# JEQ12_009660 – Uncharacterized protein in Ovis aries

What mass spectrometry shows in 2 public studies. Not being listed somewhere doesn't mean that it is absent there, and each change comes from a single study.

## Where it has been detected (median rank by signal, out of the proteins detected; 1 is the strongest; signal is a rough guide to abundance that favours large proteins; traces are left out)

* liver: no. 620 of 4800 (1 study)

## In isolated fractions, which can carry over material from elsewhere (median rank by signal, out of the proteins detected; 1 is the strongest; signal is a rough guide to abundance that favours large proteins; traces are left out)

* amniotic epithelial cells, culture medium: no. 390 of 2400 (1 study)
* amniotic epithelial cells, microvesicle-depleted culture medium: no. 440 of 2100 (1 study)